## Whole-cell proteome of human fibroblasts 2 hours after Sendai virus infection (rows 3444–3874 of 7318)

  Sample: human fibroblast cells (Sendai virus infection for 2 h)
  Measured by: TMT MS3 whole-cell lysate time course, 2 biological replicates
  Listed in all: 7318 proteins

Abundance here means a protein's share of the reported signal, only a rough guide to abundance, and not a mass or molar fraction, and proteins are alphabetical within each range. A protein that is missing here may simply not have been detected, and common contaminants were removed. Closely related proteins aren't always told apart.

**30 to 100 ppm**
Gene	Protein name	Organism
AAAS	Aladin	Homo sapiens
ABHD10	Palmitoyl-protein thioesterase ABHD10, mitochondrial	Homo sapiens
ABLIM3	Actin-binding LIM protein 3	Homo sapiens
ACAD11	Acyl-CoA dehydrogenase family member 11	Homo sapiens
ACYP1	Acylphosphatase-1	Homo sapiens
ADAM12	Disintegrin and metalloproteinase domain-containing protein 12	Homo sapiens
ADAM17	Disintegrin and metalloproteinase domain-containing protein 17	Homo sapiens
ADCY9	Adenylate cyclase type 9	Homo sapiens
AFG2B	ATPase family gene 2 protein homolog B	Homo sapiens
AK5	Adenylate kinase isoenzyme 5	Homo sapiens
AKAP17A	A-kinase anchor protein 17A	Homo sapiens
AKR1C2	Aldo-keto reductase family 1 member C2	Homo sapiens
AKT3	RAC-gamma serine/threonine-protein kinase	Homo sapiens
ALDH3A2	Aldehyde dehydrogenase family 3 member A2	Homo sapiens
ALG9	Alpha-1,2-mannosyltransferase ALG9	Homo sapiens
AMFR	E3 ubiquitin-protein ligase AMFR	Homo sapiens
ANKZF1	tRNA endonuclease ANKZF1	Homo sapiens
ANTXR1	Anthrax toxin receptor 1	Homo sapiens
ANTXR2	Anthrax toxin receptor 2	Homo sapiens
AP2S1	AP-2 complex subunit sigma	Homo sapiens
ARAF	Serine/threonine-protein kinase A-Raf	Homo sapiens
ARHGEF28	Rho guanine nucleotide exchange factor 28	Homo sapiens
ARMC6	Armadillo repeat-containing protein 6	Homo sapiens
ARMC9	LisH domain-containing protein ARMC9	Homo sapiens
ASAH1	Acid ceramidase	Homo sapiens
ATAD1	Outer mitochondrial transmembrane helix translocase	Homo sapiens
ATE1	Arginyl-tRNA--protein transferase 1	Homo sapiens
ATG5	Autophagy protein 5	Homo sapiens
ATP11B	Phospholipid-transporting ATPase IF	Homo sapiens
ATP11C	Phospholipid-transporting ATPase IG	Homo sapiens
ATP5ME	ATP synthase F(0) complex subunit e, mitochondrial	Homo sapiens
ATP5PF	ATP synthase peripheral stalk subunit F6, mitochondrial	Homo sapiens
ATP6AP1	V-type proton ATPase subunit S1	Homo sapiens
ATXN3	Ataxin-3	Homo sapiens
AUP1	Lipid droplet-regulating VLDL assembly factor AUP1	Homo sapiens
AURKB	Aurora kinase B	Homo sapiens
B2M	Beta-2-microglobulin	Homo sapiens
BABAM1	BRISC and BRCA1-A complex member 1	Homo sapiens
BCAM	Basal cell adhesion molecule	Homo sapiens
BCKDHB	2-oxoisovalerate dehydrogenase subunit beta, mitochondrial	Homo sapiens
BMP2K	BMP-2-inducible protein kinase	Homo sapiens
BMPR2	Bone morphogenetic protein receptor type-2	Homo sapiens
BRCC3	Lys-63-specific deubiquitinase BRCC36	Homo sapiens
BRD8	Bromodomain-containing protein 8	Homo sapiens
BTF3L4	Transcription factor BTF3 homolog 4	Homo sapiens
BUD31	Protein BUD31 homolog	Homo sapiens
C12orf57	Protein C10	Homo sapiens
C1QBP	Complement component 1 Q subcomponent-binding protein, mitochondrial	Homo sapiens
C9orf78	Splicing factor C9orf78	Homo sapiens
CAMK2G	Calcium/calmodulin-dependent protein kinase type II subunit gamma	Homo sapiens
CASC3	Protein CASC3	Homo sapiens
CASP1	Caspase-1	Homo sapiens
CASP7	Caspase-7	Homo sapiens
CBL	E3 ubiquitin-protein ligase CBL	Homo sapiens
CCDC134	Coiled-coil domain-containing protein 134	Homo sapiens
CCDC86	Coiled-coil domain-containing protein 86	Homo sapiens
CCDC91	Coiled-coil domain-containing protein 91	Homo sapiens
CCDC9B	Coiled-coil domain-containing protein 9B	Homo sapiens
CD276	CD276 antigen	Homo sapiens
CD55	Complement decay-accelerating factor	Homo sapiens
CD59	CD59 glycoprotein	Homo sapiens
CD81	CD81 antigen	Homo sapiens
CDC20	Cell division cycle protein 20 homolog	Homo sapiens
CDCA3	Cell division cycle-associated protein 3	Homo sapiens
CDK19	Cyclin-dependent kinase 19	Homo sapiens
CDK5	Cyclin-dependent kinase 5	Homo sapiens
CENPB	Major centromere autoantigen B	Homo sapiens
CENPE	Centromere-associated protein E	Homo sapiens
CEP290	Centrosomal protein of 290 kDa	Homo sapiens
CEP41	Centrosomal protein of 41 kDa	Homo sapiens
CEP44	Centrosomal protein of 44 kDa	Homo sapiens
CERCAM	Inactive glycosyltransferase 25 family member 3	Homo sapiens
CFDP1	Craniofacial development protein 1	Homo sapiens
CHAF1B	Chromatin assembly factor 1 subunit B	Homo sapiens
CHEK1	Serine/threonine-protein kinase Chk1	Homo sapiens
CHID1	Chitinase domain-containing protein 1	Homo sapiens
CHML	Rab proteins geranylgeranyltransferase component A 2	Homo sapiens
CHMP3	Charged multivesicular body protein 3	Homo sapiens
CHP1	Calcineurin B homologous protein 1	Homo sapiens
CHST14	Carbohydrate sulfotransferase 14	Homo sapiens
CHST3	Carbohydrate sulfotransferase 3	Homo sapiens
CIAO1	Probable cytosolic iron-sulfur protein assembly protein CIAO1	Homo sapiens
CIRBP	Cold-inducible RNA-binding protein	Homo sapiens
CISD1	CDGSH iron-sulfur domain-containing protein 1	Homo sapiens
CLPB	Mitochondrial disaggregase	Homo sapiens
CLPTM1L	Lipid scramblase CLPTM1L	Homo sapiens
CMAS	N-acylneuraminate cytidylyltransferase	Homo sapiens
CNOT2	CCR4-NOT transcription complex subunit 2	Homo sapiens
CNOT4	CCR4-NOT transcription complex subunit 4	Homo sapiens
CNRIP1	CB1 cannabinoid receptor-interacting protein 1	Homo sapiens
COIL	Coilin	Homo sapiens
COMMD4	COMM domain-containing protein 4	Homo sapiens
COPS8	COP9 signalosome complex subunit 8	Homo sapiens
CPSF2	Cleavage and polyadenylation specificity factor subunit 2	Homo sapiens
CSTF2	Cleavage stimulation factor subunit 2	Homo sapiens
CTU2	Cytoplasmic tRNA 2-thiolation protein 2	Homo sapiens
CXXC1	CXXC-type zinc finger protein 1	Homo sapiens
CYB5A	Cytochrome b5	Homo sapiens
DAGLB	Diacylglycerol lipase-beta	Homo sapiens
DBT	Lipoamide acyltransferase component of branched-chain alpha-keto acid dehydrogenase complex, mitochondrial	Homo sapiens
DCAF7	DDB1- and CUL4-associated factor 7	Homo sapiens
DCK	Deoxycytidine kinase	Homo sapiens
DCN	Decorin	Homo sapiens
DCTN5	Dynactin subunit 5	Homo sapiens
DCUN1D1	DCN1-like protein 1	Homo sapiens
DDRGK1	DDRGK domain-containing protein 1	Homo sapiens
DDX31	ATP-dependent DNA helicase DDX31	Homo sapiens
DDX3Y	ATP-dependent RNA helicase DDX3Y	Homo sapiens
DENR	Density-regulated protein	Homo sapiens
DHFR	Dihydrofolate reductase	Homo sapiens
DHTKD1	2-oxoadipate dehydrogenase complex component E1	Homo sapiens
DIABLO	Diablo IAP-binding mitochondrial protein	Homo sapiens
DIMT1	Dimethyladenosine transferase	Homo sapiens
DNAJC21	DnaJ homolog subfamily C member 21	Homo sapiens
DNAJC25	DnaJ homolog subfamily C member 25	Homo sapiens
DPP8	Dipeptidyl peptidase 8	Homo sapiens
DUSP12	Dual specificity protein phosphatase 12	Homo sapiens
DYRK1A	Dual specificity tyrosine-phosphorylation-regulated kinase 1A	Homo sapiens
ECSIT	Evolutionarily conserved signaling intermediate in Toll pathway, mitochondrial	Homo sapiens
EHMT1	Histone-lysine N-methyltransferase EHMT1	Homo sapiens
EIF4E2	Eukaryotic translation initiation factor 4E type 2	Homo sapiens
EIF4ENIF1	Eukaryotic translation initiation factor 4E transporter	Homo sapiens
EIPR1	EARP and GARP complex-interacting protein 1	Homo sapiens
ELOC	Elongin-C	Homo sapiens
EMC2	ER membrane protein complex subunit 2	Homo sapiens
EMC4	ER membrane protein complex subunit 4	Homo sapiens
EMC7	Endoplasmic reticulum membrane protein complex subunit 7	Homo sapiens
EMSY	BRCA2-interacting transcriptional repressor EMSY	Homo sapiens
ENDOD1	Endonuclease domain-containing 1 protein	Homo sapiens
ENOPH1	Enolase-phosphatase E1	Homo sapiens
EPHB2	Ephrin type-B receptor 2	Homo sapiens
ERCC6	DNA excision repair protein ERCC-6	Homo sapiens
ERGIC1	Endoplasmic reticulum-Golgi intermediate compartment protein 1	Homo sapiens
EXT2	Exostosin-2	Homo sapiens
F	Fusion glycoprotein F0	Sendai virus
FAHD1	Oxaloacetate tautomerase FAHD1, mitochondrial	Homo sapiens
FBXO22	F-box only protein 22	Homo sapiens
FBXO30	F-box only protein 30	Homo sapiens
FCHSD1	F-BAR and double SH3 domains protein 1	Homo sapiens
FDX1	Adrenodoxin, mitochondrial	Homo sapiens
FKBP1A	Peptidyl-prolyl cis-trans isomerase FKBP1A	Homo sapiens
FMNL2	Formin-like protein 2	Homo sapiens
FNBP4	Formin-binding protein 4	Homo sapiens
FTSJ1	tRNA (cytidine(32)/guanosine(34)-2'-O)-methyltransferase	Homo sapiens
GALM	Galactose mutarotase	Homo sapiens
GALNT1	Polypeptide N-acetylgalactosaminyltransferase 1	Homo sapiens
GALNT6	Polypeptide N-acetylgalactosaminyltransferase 6	Homo sapiens
GAMT	Guanidinoacetate N-methyltransferase	Homo sapiens
GAR1	H/ACA ribonucleoprotein complex subunit 1	Homo sapiens
GATAD2B	Transcriptional repressor p66-beta	Homo sapiens
GCDH	Glutaryl-CoA dehydrogenase, mitochondrial	Homo sapiens
GGA1	ADP-ribosylation factor-binding protein GGA1	Homo sapiens
GINS4	DNA replication complex GINS protein SLD5	Homo sapiens
GLT8D2	Glycosyltransferase 8 domain-containing protein 2	Homo sapiens
GMFB	Glia maturation factor beta	Homo sapiens
GNB1L	Guanine nucleotide-binding protein subunit beta-like protein 1	Homo sapiens
GNG12	Guanine nucleotide-binding protein G(I)/G(S)/G(O) subunit gamma-12	Homo sapiens
GNPDA2	Glucosamine-6-phosphate deaminase 2	Homo sapiens
GOSR1	Golgi SNAP receptor complex member 1	Homo sapiens
GPAT4	Glycerol-3-phosphate acyltransferase 4	Homo sapiens
GPCPD1	Glycerophosphocholine phosphodiesterase GPCPD1	Homo sapiens
GPX4	Phospholipid hydroperoxide glutathione peroxidase GPX4	Homo sapiens
GRK2	Beta-adrenergic receptor kinase 1	Homo sapiens
GTF2B	Transcription initiation factor IIB	Homo sapiens
GTF3C3	General transcription factor 3C polypeptide 3	Homo sapiens
GTPBP10	GTP-binding protein 10	Homo sapiens
GUK1	Guanylate kinase	Homo sapiens
HABP2	Factor VII-activating protease	Homo sapiens
HDHD2	Haloacid dehalogenase-like hydrolase domain-containing protein 2	Homo sapiens
HELZ	Probable helicase with zinc finger domain	Homo sapiens
HIVEP2	Transcription factor HIVEP2	Homo sapiens
HLA-B	HLA class I histocompatibility antigen, B alpha chain	Homo sapiens
HOOK2	Protein Hook homolog 2	Homo sapiens
HPCAL1	Hippocalcin-like protein 1	Homo sapiens
HPF1	Histone PARylation factor 1	Homo sapiens
HPS3	BLOC-2 complex member HPS3	Homo sapiens
HS1BP3	HCLS1-binding protein 3	Homo sapiens
ICAM5	Intercellular adhesion molecule 5	Homo sapiens
IGFBP3	Insulin-like growth factor-binding protein 3	Homo sapiens
IMP4	U3 small nucleolar ribonucleoprotein protein IMP4	Homo sapiens
INPP5A	Inositol polyphosphate-5-phosphatase A	Homo sapiens
INPP5F	Phosphatidylinositide phosphatase SAC2	Homo sapiens
IRS1	Insulin receptor substrate 1	Homo sapiens
ISCA1	Iron-sulfur cluster assembly 1 homolog, mitochondrial	Homo sapiens
ITGA6	Integrin alpha-6	Homo sapiens
ITGB5	Integrin beta-5	Homo sapiens
ITGBL1	Integrin beta-like protein 1	Homo sapiens
ITPRIP	Inositol 1,4,5-trisphosphate receptor-interacting protein	Homo sapiens
KCNN2	Small conductance calcium-activated potassium channel protein 2	Homo sapiens
KCTD9	BTB/POZ domain-containing protein KCTD9	Homo sapiens
KDM1B	Lysine-specific histone demethylase 2	Homo sapiens
KIF14	Kinesin-like protein KIF14	Homo sapiens
KIF22	Kinesin-like protein KIF22	Homo sapiens
KLHL22	Kelch-like protein 22	Homo sapiens
LAMTOR2	Ragulator complex protein LAMTOR2	Homo sapiens
LARS2	Leucine--tRNA ligase, mitochondrial	Homo sapiens
LCMT1	Leucine carboxyl methyltransferase 1	Homo sapiens
LIG4	DNA ligase 4	Homo sapiens
LIN7C	Protein lin-7 homolog C	Homo sapiens
LMBRD2	G-protein coupled receptor-associated protein LMBRD2	Homo sapiens
LOXL3	Lysyl oxidase homolog 3	Homo sapiens
LRRC57	Leucine-rich repeat-containing protein 57	Homo sapiens
LSM12	Protein LSM12	Homo sapiens
LSM7	U6 snRNA-associated Sm-like protein LSm7	Homo sapiens
M6PR	Cation-dependent mannose-6-phosphate receptor	Homo sapiens
MAB21L2	Protein mab-21-like 2	Homo sapiens
MAD2L1	Mitotic spindle assembly checkpoint protein MAD2A	Homo sapiens
MAGT1	Dolichyl-diphosphooligosaccharide--protein glycosyltransferase subunit MAGT1	Homo sapiens
MAK16	Protein MAK16 homolog	Homo sapiens
MAP3K3	Mitogen-activated protein kinase kinase kinase 3	Homo sapiens
MAP3K7	Mitogen-activated protein kinase kinase kinase 7	Homo sapiens
MARCKSL1	MARCKS-related protein	Homo sapiens
MB21D2	Nucleotidyltransferase MB21D2	Homo sapiens
MCU	Calcium uniporter protein, mitochondrial	Homo sapiens
MEAK7	MTOR-associated protein MEAK7	Homo sapiens
MED15	Mediator of RNA polymerase II transcription subunit 15	Homo sapiens
MED23	Mediator of RNA polymerase II transcription subunit 23	Homo sapiens
MED29	Mediator of RNA polymerase II transcription subunit 29	Homo sapiens
MEF2D	Myocyte-specific enhancer factor 2D	Homo sapiens
MIB1	E3 ubiquitin-protein ligase MIB1	Homo sapiens
MKLN1	Muskelin	Homo sapiens
MKRN2	E3 ubiquitin-protein ligase makorin-2	Homo sapiens
MNT	Max-binding protein MNT	Homo sapiens
MOB1B	MOB kinase activator 1B	Homo sapiens
MOCOS	Molybdenum cofactor sulfurase	Homo sapiens
MPP1	55 kDa erythrocyte membrane protein	Homo sapiens
MRPL11	Large ribosomal subunit protein uL11m	Homo sapiens
MRPL21	Large ribosomal subunit protein bL21m	Homo sapiens
MRPL37	Large ribosomal subunit protein mL37	Homo sapiens
MRPL41	Large ribosomal subunit protein mL41	Homo sapiens
MRPS2	Small ribosomal subunit protein uS2m	Homo sapiens
MRPS27	Small ribosomal subunit protein mS27	Homo sapiens
MTMR9	Myotubularin-related protein 9	Homo sapiens
MVB12A	Multivesicular body subunit 12A	Homo sapiens
NAA30	N-alpha-acetyltransferase 30	Homo sapiens
NAGA	Alpha-N-acetylgalactosaminidase	Homo sapiens
NAV3	Neuron navigator 3	Homo sapiens
NCDN	Neurochondrin	Homo sapiens
NCOA4	Nuclear receptor coactivator 4	Homo sapiens
NCSTN	Nicastrin	Homo sapiens
NDRG3	Protein NDRG3	Homo sapiens
NDUFA2	NADH dehydrogenase [ubiquinone] 1 alpha subcomplex subunit 2	Homo sapiens
NDUFAF2	NADH dehydrogenase [ubiquinone] 1 alpha subcomplex assembly factor 2	Homo sapiens
NDUFB10	NADH dehydrogenase [ubiquinone] 1 beta subcomplex subunit 10	Homo sapiens
NDUFB11	NADH dehydrogenase [ubiquinone] 1 beta subcomplex subunit 11, mitochondrial	Homo sapiens
NDUFB6	NADH dehydrogenase [ubiquinone] 1 beta subcomplex subunit 6	Homo sapiens
NDUFS8	NADH dehydrogenase [ubiquinone] iron-sulfur protein 8, mitochondrial	Homo sapiens
NID1	Nidogen-1	Homo sapiens
NOL10	Nucleolar protein 10	Homo sapiens
NOL9	Polynucleotide 5'-hydroxyl-kinase NOL9	Homo sapiens
NPTN	Neuroplastin	Homo sapiens
NR2C2	Nuclear receptor subfamily 2 group C member 2	Homo sapiens
NT5C2	Cytosolic purine 5'-nucleotidase	Homo sapiens
NT5C3A	Cytosolic 5'-nucleotidase 3A	Homo sapiens
NUDCD3	NudC domain-containing protein 3	Homo sapiens
NUP42	Nucleoporin NUP42	Homo sapiens
OCRL	Inositol polyphosphate 5-phosphatase OCRL	Homo sapiens
OGFR	Opioid growth factor receptor	Homo sapiens
PAFAH1B3	Platelet-activating factor acetylhydrolase IB subunit alpha1	Homo sapiens
PAK1	Serine/threonine-protein kinase PAK 1	Homo sapiens
PALS1	Protein PALS1	Homo sapiens
PARVB	Beta-parvin	Homo sapiens
PCDH18	Protocadherin-18	Homo sapiens
PCF11	Pre-mRNA cleavage complex 2 protein Pcf11	Homo sapiens
PDXP	Chronophin	Homo sapiens
PDZRN3	E3 ubiquitin-protein ligase PDZRN3	Homo sapiens
PEAR1	Platelet endothelial aggregation receptor 1	Homo sapiens
PGM2L1	Glucose 1,6-bisphosphate synthase	Homo sapiens
PHACTR2	Phosphatase and actin regulator 2	Homo sapiens
PHC2	Polyhomeotic-like protein 2	Homo sapiens
PHF1	PHD finger protein 1	Homo sapiens
PIGT	GPI-anchor transamidase component PIGT	Homo sapiens
PIKFYVE	1-phosphatidylinositol 3-phosphate 5-kinase	Homo sapiens
PIN1	Peptidyl-prolyl cis-trans isomerase NIMA-interacting 1	Homo sapiens
PITPNM1	Membrane-associated phosphatidylinositol transfer protein 1	Homo sapiens
PJA2	E3 ubiquitin-protein ligase Praja-2	Homo sapiens
PKLR	Pyruvate kinase PKLR	Homo sapiens
PLCD1	1-phosphatidylinositol 4,5-bisphosphate phosphodiesterase delta-1	Homo sapiens
PLCD3	1-phosphatidylinositol 4,5-bisphosphate phosphodiesterase delta-3	Homo sapiens
PLEKHG2	Pleckstrin homology domain-containing family G member 2	Homo sapiens
PNISR	Arginine/serine-rich protein PNISR	Homo sapiens
PNO1	RNA-binding protein PNO1	Homo sapiens
POLD2	DNA polymerase delta subunit 2	Homo sapiens
POLDIP2	Polymerase delta-interacting protein 2	Homo sapiens
POLE	DNA polymerase epsilon catalytic subunit A	Homo sapiens
POLR1C	DNA-directed RNA polymerases I and III subunit RPAC1	Homo sapiens
POLR2J	DNA-directed RNA polymerase II subunit RPB11-a	Homo sapiens
POLR3E	DNA-directed RNA polymerase III subunit RPC5	Homo sapiens
PPHLN1	Periphilin-1	Homo sapiens
PPP1R8	Nuclear inhibitor of protein phosphatase 1	Homo sapiens
PRKAR1B	cAMP-dependent protein kinase type I-beta regulatory subunit	Homo sapiens
PRKCI	Protein kinase C iota type	Homo sapiens
PRNP	Major prion protein	Homo sapiens
PRPSAP2	Phosphoribosyl pyrophosphate synthase-associated protein 2	Homo sapiens
PSPH	Phosphoserine phosphatase	Homo sapiens
PTPN21	Tyrosine-protein phosphatase non-receptor type 21	Homo sapiens
PTPRM	Receptor-type tyrosine-protein phosphatase mu	Homo sapiens
PURB	Transcriptional regulator protein Pur-beta	Homo sapiens
PYCR2	Pyrroline-5-carboxylate reductase 2	Homo sapiens
RAB21	Ras-related protein Rab-21	Homo sapiens
RAB2A	Ras-related protein Rab-2A	Homo sapiens
RAB31	Ras-related protein Rab-31	Homo sapiens
RAB5A	Ras-related protein Rab-5A	Homo sapiens
RABL3	Rab-like protein 3	Homo sapiens
RAP2B	Ras-related protein Rap-2b	Homo sapiens
RAP2C	Ras-related protein Rap-2c	Homo sapiens
RAPGEF2	Rap guanine nucleotide exchange factor 2	Homo sapiens
RARS2	Probable arginine--tRNA ligase, mitochondrial	Homo sapiens
RAVER1	Ribonucleoprotein PTB-binding 1	Homo sapiens
RBBP9	Serine hydrolase RBBP9	Homo sapiens
RBFOX2	RNA binding protein fox-1 homolog 2	Homo sapiens
RBM8A	RNA-binding protein 8A	Homo sapiens
RBSN	Rabenosyn-5	Homo sapiens
RCOR3	REST corepressor 3	Homo sapiens
RFC2	Replication factor C subunit 2	Homo sapiens
RGPD5	RANBP2-like and GRIP domain-containing protein 5/6	Homo sapiens
RGS10	Regulator of G-protein signaling 10	Homo sapiens
RHEB	GTP-binding protein Rheb	Homo sapiens
RHOB	Rho-related GTP-binding protein RhoB	Homo sapiens
RHOG	Rho-related GTP-binding protein RhoG	Homo sapiens
RHOT1	Mitochondrial Rho GTPase 1	Homo sapiens
RIGI	Antiviral innate immune response receptor RIG-I	Homo sapiens
RILPL1	RILP-like protein 1	Homo sapiens
RIN2	Ras and Rab interactor 2	Homo sapiens
RIOK2	Serine/threonine-protein kinase RIO2	Homo sapiens
RIPK2	Receptor-interacting serine/threonine-protein kinase 2	Homo sapiens
RMC1	Regulator of MON1-CCZ1 complex	Homo sapiens
RMDN3	Regulator of microtubule dynamics protein 3	Homo sapiens
ROBO2	Roundabout homolog 2	Homo sapiens
RPA3	Replication protein A 14 kDa subunit	Homo sapiens
RPF2	Ribosome production factor 2 homolog	Homo sapiens
RPL7L1	Ribosomal protein uL30-like	Homo sapiens
RPLP1	Large ribosomal subunit protein P1	Homo sapiens
RPS6KA1	Ribosomal protein S6 kinase alpha-1	Homo sapiens
RPS6KB1	Ribosomal protein S6 kinase beta-1	Homo sapiens
RPS6KC1	Ribosomal protein S6 kinase delta-1	Homo sapiens
RREB1	Ras-responsive element-binding protein 1	Homo sapiens
RTN3	Reticulon-3	Homo sapiens
SAMD4A	Protein Smaug homolog 1	Homo sapiens
SAMD4B	Protein Smaug homolog 2	Homo sapiens
SBF2	Myotubularin-related protein 13	Homo sapiens
SCCPDH	Saccharopine dehydrogenase-like oxidoreductase	Homo sapiens
SCFD2	Sec1 family domain-containing protein 2	Homo sapiens
SCO1	Protein SCO1 homolog, mitochondrial	Homo sapiens
SDC2	Syndecan-2	Homo sapiens
SEC11A	Signal peptidase complex catalytic subunit SEC11A	Homo sapiens
SETD1A	Histone-lysine N-methyltransferase SETD1A	Homo sapiens
SETD7	Histone-lysine N-methyltransferase SETD7	Homo sapiens
SETDB1	Histone-lysine N-methyltransferase SETDB1	Homo sapiens
SFSWAP	Splicing factor, suppressor of white-apricot homolog	Homo sapiens
SFXN3	Sideroflexin-3	Homo sapiens
SGCB	Beta-sarcoglycan	Homo sapiens
SHTN1	Shootin-1	Homo sapiens
SLC1A5	Neutral amino acid transporter B(0)	Homo sapiens
SLC25A11	Mitochondrial 2-oxoglutarate/malate carrier protein	Homo sapiens
SLC27A4	Long-chain fatty acid transport protein 4	Homo sapiens
SLC30A1	Proton-coupled zinc antiporter SLC30A1	Homo sapiens
SLC38A2	Sodium-coupled neutral amino acid symporter 2	Homo sapiens
SLC44A2	Choline transporter-like protein 2	Homo sapiens
SLC7A5	Large neutral amino acids transporter small subunit 1	Homo sapiens
SLC8A1	Sodium/calcium exchanger 1	Homo sapiens
SLC9A7	Sodium/hydrogen exchanger 7	Homo sapiens
SMARCA2	SWI/SNF-related matrix-associated actin-dependent regulator of chromatin subfamily A member 2	Homo sapiens
SNF8	Vacuolar-sorting protein SNF8	Homo sapiens
SNX7	Sorting nexin-7	Homo sapiens
SPIN1	Spindlin-1	Homo sapiens
SPRY4	Protein sprouty homolog 4	Homo sapiens
SPTY2D1	Protein SPT2 homolog	Homo sapiens
SRSF10	Serine/arginine-rich splicing factor 10	Homo sapiens
SRSF6	Serine/arginine-rich splicing factor 6	Homo sapiens
SSBP1	Single-stranded DNA-binding protein, mitochondrial	Homo sapiens
SSR1	Translocon-associated protein subunit alpha	Homo sapiens
STEEP1	STING ER exit protein	Homo sapiens
STIM2	Stromal interaction molecule 2	Homo sapiens
STK25	Serine/threonine-protein kinase 25	Homo sapiens
STK38L	Serine/threonine-protein kinase 38-like	Homo sapiens
STK4	Serine/threonine-protein kinase 4	Homo sapiens
STX12	Syntaxin-12	Homo sapiens
STX18	Syntaxin-18	Homo sapiens
SUMF1	Formylglycine-generating enzyme	Homo sapiens
SUMO1	Small ubiquitin-related modifier 1	Homo sapiens
SUOX	Sulfite oxidase, mitochondrial	Homo sapiens
SYNRG	Synergin gamma	Homo sapiens
TANC1	Protein TANC1	Homo sapiens
TAP1	Antigen peptide transporter 1	Homo sapiens
TBL1X	F-box-like/WD repeat-containing protein TBL1X	Homo sapiens
TCEA3	Transcription elongation factor A protein 3	Homo sapiens
TEAD3	Transcriptional enhancer factor TEF-5	Homo sapiens
TERF2	Telomeric repeat-binding factor 2	Homo sapiens
TEX264	Testis-expressed protein 264	Homo sapiens
TGFBRAP1	Transforming growth factor-beta receptor-associated protein 1	Homo sapiens
TGS1	Trimethylguanosine synthase	Homo sapiens
THOC7	THO complex subunit 7	Homo sapiens
TIMM13	Mitochondrial import inner membrane translocase subunit Tim13	Homo sapiens
TMA16	Translation machinery-associated protein 16	Homo sapiens
TMED5	Transmembrane emp24 domain-containing protein 5	Homo sapiens
TMOD2	Tropomodulin-2	Homo sapiens
TNFAIP3	Tumor necrosis factor alpha-induced protein 3	Homo sapiens
TNIP1	TNFAIP3-interacting protein 1	Homo sapiens
TOM1	Target of Myb1 membrane trafficking protein	Homo sapiens
TPBG	Trophoblast glycoprotein	Homo sapiens
TRADD	Tumor necrosis factor receptor type 1-associated DEATH domain protein	Homo sapiens
TRAF2	TNF receptor-associated factor 2	Homo sapiens
TRAF5	TNF receptor-associated factor 5	Homo sapiens
TRAFD1	TRAF-type zinc finger domain-containing protein 1	Homo sapiens
TRIM33	E3 ubiquitin-protein ligase TRIM33	Homo sapiens
TRMT2A	tRNA (uracil-5-)-methyltransferase homolog A	Homo sapiens
TTPAL	Alpha-tocopherol transfer protein-like	Homo sapiens
TUBG2	Tubulin gamma-2 chain	Homo sapiens
TXLNG	Gamma-taxilin	Homo sapiens
TXNL4A	Thioredoxin-like protein 4A	Homo sapiens
UBE2F	NEDD8-conjugating enzyme UBE2F	Homo sapiens
UBR3	E3 ubiquitin-protein ligase UBR3	Homo sapiens
UNK	RING finger protein unkempt homolog	Homo sapiens
URGCP	Up-regulator of cell proliferation	Homo sapiens
USP19	Ubiquitin carboxyl-terminal hydrolase 19	Homo sapiens
USP36	Ubiquitin carboxyl-terminal hydrolase 36	Homo sapiens
VAMP7	Vesicle-associated membrane protein 7	Homo sapiens
VEZF1	Vascular endothelial zinc finger 1	Homo sapiens
WASHC3	WASH complex subunit 3	Homo sapiens
WASL	Actin nucleation-promoting factor WASL	Homo sapiens
WDR55	WD repeat-containing protein 55	Homo sapiens
WRN	Bifunctional 3'-5' exonuclease/ATP-dependent helicase WRN	Homo sapiens
XXYLT1	Xyloside xylosyltransferase 1	Homo sapiens
YJU2	Splicing factor YJU2	Homo sapiens
ZMYM2	Zinc finger MYM-type protein 2	Homo sapiens
ZNF318	Zinc finger protein 318	Homo sapiens
ZNF384	Zinc finger protein 384	Homo sapiens
ZNF622	Cytoplasmic 60S subunit biogenesis factor ZNF622	Homo sapiens
ZNF800	Zinc finger protein 800	Homo sapiens
ZWILCH	Protein zwilch homolog	Homo sapiens